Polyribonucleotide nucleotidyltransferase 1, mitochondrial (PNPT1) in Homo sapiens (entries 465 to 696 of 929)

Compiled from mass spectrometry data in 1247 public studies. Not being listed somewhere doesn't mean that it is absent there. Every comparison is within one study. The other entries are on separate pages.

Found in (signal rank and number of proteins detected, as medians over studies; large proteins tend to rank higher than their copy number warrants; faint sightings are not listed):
• blastocyst  no. 1700 of 5800 (1 study)
• brain endothelial cells  no. 2000 of 8500 (1 study)
• luminal progenitor cells  no. 1700 of 5800 (1 study)
• iPSC-derived microglia  no. 1800 of 6700 (2 studies, 1500 to 2000)
• Capan-2 cells  no. 1500 of 4900 (1 study)
• internal thoracic artery endothelial cells  no. 1200 of 3000 (1 study)
• BJ fibroblasts  no. 1100 of 2500 (1 study)
• SCC61 cells  no. 1300 of 3300 (1 study)
• rectal cancer  no. 1400 of 4000 (1 study)
• WPMY-1 cells  no. 1200 of 3100 (1 study)
• glioblastoma stem cells  no. 1200 of 2900 (2 studies, 610 to 1800)
• Hs 766T cells  no. 1100 of 2400 (2 studies, 810 to 1400)
• BT-549 cells  no. 1700 of 5900 (4 studies, 1100 to 2300)
• HT-1080 cells  no. 1600 of 5000 (5 studies, 540 to 2300)
• LNCaP-abl cells  no. 970 of 1900 (1 study)
• NCI-H292 cells  no. 1000 of 2000 (1 study)
• Ishikawa cells  no. 1600 of 5400 (2 studies, 1200 to 2100)
• keratinocytes  no. 1400 of 4100 (6 studies, 1200 to 1500)
• Ewing sarcoma cells  no. 1900 of 7300 (1 study)
• peripheral blood leukemia cells  no. 1700 of 5600 (3 studies, 1500 to 1700)
• NCI-H1975 cells  no. 1700 of 5500 (2 studies, 1500 to 1800)
• 2102Ep cells  no. 1300 of 3200 (1 study)
• BeWo b30 cells  no. 1400 of 4000 (1 study)
• paraganglioma  no. 1300 of 3500 (1 study)
• jejunal enteroids  no. 1900 of 6700 (1 study)
• BJ-5ta cells  no. 1800 of 6400 (1 study)
• U251 cells  no. 1700 of 5400 (3 studies, 1500 to 1800)
• RPTEC/TERT1 cells  no. 1300 of 3300 (2 studies, 1200 to 1400)
• HEK293T cells (Homo sapiens with Severe acute respiratory syndrome coronavirus 2)  no. 1700 of 5200 (1 study)
• hCMEC/D3 cells  no. 1700 of 5500 (2 studies, 1600 to 1800)
• MKL-1 cells (Homo sapiens with Merkel cell polyomavirus)  no. 1400 of 3900 (1 study)
• exocrine pancreas parenchyma  no. 1800 of 5900 (1 study)
• endothelial colony forming cells  no. 2100 of 8300 (1 study)
• sperm  no. 1600 of 5000 (5 studies, 1200 to 2500)
• BE(2)-C cells  no. 1700 of 5400 (2 studies, 1200 to 2300)
• glioblastoma tumor  no. 1300 of 3100 (1 study)
• peripheral blood leukocytes  no. 1500 of 4100 (1 study)
• skeletal muscle  no. 1300 of 2800 (10 studies, middle half 1000 to 1800)
• lung tumor  no. 1600 of 4700 (5 studies, 1300 to 2100)
• SUIT-2 cells  no. 1100 of 2300 (2 studies, 980 to 1300)
• coronary artery smooth muscle cells  no. 1500 of 4000 (1 study)
• pelvis bone marrow  no. 1800 of 5500 (1 study)
• monocyte-derived macrophages  no. 1800 of 5700 (7 studies, 950 to 2400)
• RPE1 cells  no. 1600 of 4600 (3 studies, 1300 to 3000)
• CHME3 cells  no. 1500 of 3800 (1 study)
• metastatic tumor  no. 1100 of 2100 (1 study)
• brain  no. 1800 of 5700 (2 studies, 1300 to 2300)
• Flp-In 293 cells  no. 2100 of 7700 (1 study)
• HEL cells  no. 1800 of 5500 (1 study)
• pancreatic tumor  no. 2200 of 8200 (2 studies, 1600 to 2800)
• epidermal keratinocytes  no. 1400 of 3400 (2 studies, 1000 to 1800)
• SK-OV-3 cells  no. 1600 of 4400 (4 studies, 1300 to 2200)
• glioma stem cells  no. 2000 of 7000 (3 studies, 600 to 2300)
• KARPAS-45 cells  no. 1400 of 3400 (1 study)
• 143B cells  no. 1700 of 4500 (1 study)
• metastatic pancreatic ductal adenocarcinoma tumor  no. 2100 of 7000 (1 study)
• BPH1 cells  no. 980 of 1600 (1 study)
• MFM223 and MDA-MB-231 cells  no. 2100 of 6900 (1 study)
• pancreatic stellate cells  no. 1600 of 4200 (1 study)
• trophoblast stem cells  no. 1800 of 5200 (2 studies, 1400 to 2200)
• iPSC-derived astrocytes  no. 2000 of 6800 (4 studies, 750 to 2100)
• SK-HEP-1 cells  no. 1500 of 3600 (1 study)
• HSB-2 cells  no. 1400 of 3300 (1 study)
• craniopharyngioma  no. 1500 of 3600 (1 study)
• cerebral organoids  no. 2000 of 6500 (6 studies, 850 to 3700)
• RERF-LC-KJ cells  no. 1400 of 3300 (1 study)
• 3D bone model  no. 1400 of 3300 (1 study)
• hepatocyte-like cells  no. 1400 of 3300 (1 study)
• iPSC-derived astrocytes (Homo sapiens with JC polyomavirus)  no. 2200 of 7600 (1 study)
• pheochromocytoma cells  no. 1500 of 3600 (1 study)
• intestinal epithelial cell monolayers  no. 1900 of 5500 (1 study)
• colon  no. 1700 of 4400 (6 studies, 930 to 2200)
• cultured adipocytes  no. 2000 of 6000 (1 study)
• NCI-H1650 cells  no. 1500 of 3300 (1 study)
• LS174T cells  no. 1700 of 4700 (2 studies, 850 to 2600)
• cortical organoids  no. 1800 of 4900 (4 studies, 1300 to 2200)
• granulosa cells  no. 1600 of 4000 (4 studies, 1200 to 1800)
• perirhinal cortex  no. 1800 of 4900 (1 study)
• pancreas  no. 1700 of 4500 (5 studies, 1600 to 2000)
• EGI-1 cells  no. 1900 of 5800 (1 study)
• colon cancer cells  no. 2000 of 6100 (1 study)
• mobilized peripheral blood CD34+ cells  no. 2300 of 8300 (1 study)
• triple-negative breast cancer cells  no. 1200 of 2300 (1 study)
• melanoma  no. 2200 of 7300 (3 studies, 1300 to 3000)
• SK-N-SH cells (Homo sapiens with Severe acute respiratory syndrome coronavirus 2)  no. 1800 of 4600 (1 study)
• dermal lymphatic endothelial cells  no. 1800 of 4600 (1 study)
• kidney endothelial cells  no. 2400 of 8500 (1 study)
• PeTa cells  no. 1600 of 3700 (1 study)
• bone marrow stromal stem cells  no. 1600 of 3700 (1 study)
• SK-MEL-239 cells  no. 1800 of 4700 (1 study)
• skin organoid epidermis  no. 2200 of 7100 (1 study)
• vertebra bone marrow  no. 1900 of 5400 (1 study)
• muscle-tendon tissue  no. 1400 of 3000 (1 study)
• NCH82 cells  no. 1300 of 2600 (1 study)
• lung endothelial cells  no. 2400 of 8500 (1 study)
• LGG275 astrocytoma cells  no. 1900 of 5300 (1 study)
• leukemic stem/progenitor cells  no. 2300 of 7800 (1 study)
• iPS cells  no. 1600 of 3800 (4 studies, 1000 to 2100)
• pancreatic tumor epithelium  no. 1500 of 3200 (1 study)
• peripheral blood AML blasts  no. 2000 of 5500 (1 study)
• CD8+ T cells  no. 1400 of 2800 (2 studies)
• MDA-MB-415 cells  no. 1700 of 4000 (1 study)
• TIG-3 cells  no. 2200 of 6700 (1 study)
• liver endothelial cells  no. 2500 of 8400 (1 study)
• bone marrow leukemic blasts  no. 1200 of 2200 (1 study)
• gingival fibroblasts (Homo sapiens with Human alphaherpesvirus 1)  no. 1900 of 5200 (1 study)
• bronchial epithelial cells  no. 1600 of 3700 (3 studies, 1100 to 2300)
• SK-N-BE(2)-C cells  no. 1900 of 4700 (1 study)
• cardiac endothelial cells  no. 2500 of 8400 (1 study)
• meibomian gland carcinoma cells  no. 1700 of 3800 (1 study)
• iPSC-derived cortical neurons  no. 2000 of 5500 (2 studies, 1700 to 2300)
• microglia  no. 2300 of 7200 (1 study)
• HepaRG cells  no. 1300 of 2200 (2 studies, 940 to 1600)
• skeletal muscle fibers  no. 1200 of 2100 (4 studies, 890 to 1400)
• blood outgrowth endothelial cells  no. 2500 of 8300 (1 study)
• visceral adipose tissue  no. 1300 of 2300 (1 study)
• iPSC-derived macrophages  no. 1900 of 4500 (4 studies, 1200 to 2100)
• entorhinal cortex  no. 1900 of 4800 (1 study)
• H292 cells  no. 1100 of 1700 (1 study)
• MRC-5 cells (Homo sapiens with Simian adenovirus Y25 with Severe acute respiratory syndrome coronavirus 2)  no. 2100 of 5900 (1 study)
• esophagus  no. 2100 of 5800 (3 studies, 1700 to 2300)
• ARPE-19 cells  no. 2200 of 6600 (2 studies, 1500 to 3000)
• nasal epithelium ALI culture (Homo sapiens with Severe acute respiratory syndrome coronavirus 2)  no. 1800 of 4300 (1 study)
• colon mucosa  no. 1700 of 3700 (4 studies, 1400 to 2200)
• pancreatic cancer cell lines  no. 1700 of 3500 (1 study)
• bone marrow mesenchymal stromal cells  no. 1900 of 4800 (2 studies, 1700 to 2200)
• dermal fibroblasts  no. 2100 of 5700 (8 studies, middle half 2000 to 2800)
• colorectal adenoma  no. 2000 of 5200 (2 studies, 1800 to 2200)
• pancreatic ductal adenocarcinoma xenograft (Homo sapiens with Mus musculus)  no. 1500 of 2800 (1 study)
• MDA-MB-436 cells  no. 1100 of 1600 (1 study)
• liver spheroids  no. 2200 of 5900 (1 study)
• pancreatic stroma  no. 2100 of 5300 (1 study)
• blood platelets  no. 1700 of 3700 (2 studies, 1700 to 1800)
• CA1 region of hippocampus  no. 2100 of 5300 (1 study)
• neuroepithelial stem cells  no. 1600 of 3200 (1 study)
• ALL-SIL cells  no. 1700 of 3300 (1 study)
• bronchial epithelial cells (Homo sapiens with Severe acute respiratory syndrome coronavirus 2)  no. 2100 of 5400 (1 study)
• skin  no. 2000 of 4800 (3 studies, 1800 to 2400)
• epithelial cells  no. 1500 of 2900 (1 study)
• 2-cell embryo  no. 2300 of 6100 (1 study)
• bronchial epithelial cells (Homo sapiens with Severe acute respiratory syndrome-related coronavirus)  no. 2100 of 5400 (1 study)
• right atrial appendage  no. 1800 of 3900 (1 study)
• NCI-H838 cells  no. 1600 of 3100 (1 study)
• skull bone marrow  no. 1900 of 4300 (1 study)
• adipose tissue mast cells  no. 1600 of 3000 (1 study)
• hepatocytes  no. 1800 of 3800 (6 studies, 1300 to 2600)
• iPSC-derived endothelial cells  no. 2400 of 6700 (1 study)
• thyroid gland  no. 1900 of 4100 (2 studies, 1700 to 2100)
• hepatic progenitor cells  no. 1700 of 3400 (1 study)
• BxPC-3 cells  no. 1700 of 3300 (3 studies, 1000 to 1700)
• jejunal mucosa  no. 2400 of 6400 (1 study)
• brainstem  no. 1900 of 4000 (1 study)
• Huh7 xenograft tumor (Homo sapiens with Mus musculus)  no. 2000 of 4400 (1 study)
• iPSC-derived midbrain progenitor cells  no. 2500 of 6700 (1 study)
• substantia nigra  no. 2100 of 5000 (2 studies, 1600 to 2700)
• amniotic fluid cells  no. 1600 of 2700 (1 study)
• synovial fibroblasts  no. 2300 of 6000 (1 study)
• intracellular in epithelial cells (Pseudomonas aeruginosa with Homo sapiens)  no. 2000 of 4200 (1 study)
• OMM2.5 cells  no. 1800 of 3400 (1 study)
• thyroid  no. 1400 of 2100 (2 studies, 1200 to 1500)
• KGN cells  no. 1900 of 4100 (3 studies, 1800 to 2300)
• A549-ACE2 cells (Homo sapiens with Severe acute respiratory syndrome-related coronavirus)  no. 2300 of 5700 (1 study)
• hESC-derived organoids  no. 2600 of 7200 (1 study)
• cerebral cortex  no. 2300 of 5500 (4 studies, 1500 to 2500)
• CFPAC-1 cells  no. 1500 of 2300 (1 study)
• lentoid bodies  no. 2900 of 8700 (1 study)
• cardiac organoids  no. 2300 of 5200 (2 studies, 2000 to 2500)
• epidermis  no. 1600 of 2600 (1 study)
• trophectoderm stem cells  no. 1700 of 3000 (1 study)
• intermediate monocytes  no. 2000 of 4100 (1 study)
• alveolar type 2 epithelial cells  no. 1600 of 2600 (1 study)
• nasal epithelium ALI culture  no. 2100 of 4300 (1 study)
• diffuse intrinsic pontine glioma cells  no. 1600 of 2600 (1 study)
• subcutaneous adipose tissue  no. 2000 of 3900 (3 studies, 760 to 2800)
• QH cells  no. 1900 of 3500 (1 study)
• iPSC-derived dopaminergic neurons  no. 3000 of 8800 (1 study)
• HGEK-16 gingival keratinocytes (Homo sapiens with Aggregatibacter actinomycetemcomitans)  no. 1800 of 3300 (1 study)
• honeycomb cyst airway  no. 1900 of 3500 (1 study)
• podocytes  no. 1700 of 2900 (1 study)
• monocytes  no. 1700 of 2800 (1 study)
• HGEK-16 gingival keratinocytes (Homo sapiens with Aggregatibacter aphrophilus with Aggregatibacter actinomycetemcomitans)  no. 1800 of 3300 (1 study)
• iPSC-derived cardiomyocyte differentiation culture  no. 2100 of 4400 (1 study)
• skin fibroblasts  no. 2000 of 4100 (9 studies, middle half 1600 to 2300)
• HGEK-16 gingival keratinocytes  no. 1800 of 3100 (1 study)
• cardiac microtissue  no. 1900 of 3300 (1 study)
• skin mast cells  no. 1700 of 2900 (1 study)
• liver  no. 2200 of 4800 (18 studies, middle half 1700 to 2600)
• MRC-5 cells  no. 2200 of 4700 (2 studies, 2200 to 2300)
• hippocampus  no. 2100 of 4200 (3 studies, 1800 to 2500)
• RCC4 cells  no. 2600 of 6300 (1 study)
• HCC1937 cells  no. 2100 of 4100 (1 study)
• EBC-1 cells  no. 2700 of 7100 (1 study)
• pleura  no. 2400 of 5500 (1 study)
• cortical plate  no. 1700 of 2600 (1 study)
• temporal cortex  no. 2300 of 4800 (2 studies, 2200 to 2400)
• HGEK-16 gingival keratinocytes (Homo sapiens with Aggregatibacter aphrophilus)  no. 1900 of 3300 (1 study)
• CD4+ CAR-T cells  no. 2400 of 5100 (1 study)
• epidermis of skin equivalent  no. 2000 of 3700 (1 study)
• premotor cortex  no. 2100 of 3700 (1 study)
• skull  no. 2400 of 5100 (1 study)
• pelvis  no. 2500 of 5400 (1 study)
• LM2 cells  no. 2900 of 7400 (1 study)
• olfactory mucosa  no. 2000 of 3300 (1 study)
• skin-derived mast cells  no. 2200 of 4100 (1 study)
• oral squamous cell carcinoma  no. 2300 of 4600 (1 study)
• cerebellum  no. 2100 of 3700 (2 studies, 1700 to 2500)
• breast  no. 2800 of 6600 (2 studies, 1100 to 4500)
• iPSC-derived podocytes  no. 2000 of 3400 (1 study)
• ventricular zone  no. 1800 of 2600 (1 study)
• hepatocyte spheroids  no. 2000 of 3200 (3 studies, 1900 to 2200)
• myotubes  no. 1800 of 2500 (1 study)
• intestinal organoid monolayers (Homo sapiens with microbial community)  no. 2800 of 6300 (1 study)
• olfactory neuroepithelial cells  no. 1900 of 2900 (1 study)
• CD3+ T cells  no. 2000 of 3100 (1 study)
• small airway  no. 1800 of 2600 (1 study)
• telencephalic organoids  no. 2800 of 5900 (1 study)
• hippocampal graft (Homo sapiens with Mus musculus)  no. 3200 of 7600 (1 study)
• tonsil  no. 2600 of 5000 (1 study)
• soleus muscle  no. 2500 of 4700 (2 studies, 1600 to 3400)
• vertebra  no. 2800 of 5700 (1 study)
• olfactory bulb  no. 2100 of 3300 (1 study)
• iPSC-derived midbrain dopaminergic neurons  no. 3000 of 6800 (2 studies, 2800 to 3200)
• conventional CD4+ T cells  no. 2000 of 3000 (1 study)
• patient-derived glioblastoma cells  no. 2400 of 4100 (1 study)
• AC16 cells (Homo sapiens with Severe acute respiratory syndrome coronavirus 2)  no. 2500 of 4400 (1 study)
• CD8+ T cell clones  no. 2000 of 2800 (1 study)
• IMR-90 cells  no. 3200 of 7500 (1 study)
• head and neck squamous cell carcinoma tumor  no. 3600 of 9200 (1 study)
• HK-2 cells (Homo sapiens with Severe acute respiratory syndrome coronavirus 2)  no. 2500 of 4300 (1 study)
• H1975 cells  no. 2100 of 3000 (1 study)
• stem cell-derived islets  no. 2600 of 4700 (1 study)
• NLF cells  no. 2300 of 3600 (1 study)